Glycine max LOC100777981 – Succinate dehydrogenase subunit 6, mitochondrial [C6SXG5]

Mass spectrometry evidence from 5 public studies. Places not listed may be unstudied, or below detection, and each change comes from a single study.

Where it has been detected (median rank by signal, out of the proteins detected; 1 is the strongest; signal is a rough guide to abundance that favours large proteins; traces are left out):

* root | rank 960 of 5500 (1 study)
* tofu | rank 710 of 1300 (1 study)
* alternative protein food | rank 1800 of 4300 (1 study)
* radicle | rank 1500 of 3100 (1 study)
* leaf | rank 3400 of 7200 (1 study)